== CKAP2 Uncharacterized protein, Gallus gallus [F1P5B9] ==

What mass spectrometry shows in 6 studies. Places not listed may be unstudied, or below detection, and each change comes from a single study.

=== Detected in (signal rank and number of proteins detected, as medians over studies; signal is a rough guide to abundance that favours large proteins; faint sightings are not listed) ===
- bursa of Fabricius (Gallus gallus with Reticuloendotheliosis virus) [rank 1800 of 5600 (1 study)]
- DT40 cells [rank 1800 of 5100 (2 studies, 950 to 2700)]
- chondrogenic micromass culture [rank 3000 of 5900 (1 study)]
- midbrain [rank 3200 of 5800 (1 study)]

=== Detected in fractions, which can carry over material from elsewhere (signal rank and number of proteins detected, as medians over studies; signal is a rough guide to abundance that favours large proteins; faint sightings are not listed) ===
- DT40 cells, chromatin [rank 1400 of 5700 (1 study)]

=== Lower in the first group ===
- chondrogenic micromass cultures from chicken embryonic limb bud chondroprogenitor cells; day 6 vs day 1 of chondrogenic culture: 6.3-fold (n=3)

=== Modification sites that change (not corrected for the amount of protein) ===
- S70 phosphorylation (F1P5B9): chicken embryos (blastoderm); 4 h incubation at 37.8 °C vs diapause: 1.4-fold higher (n=3)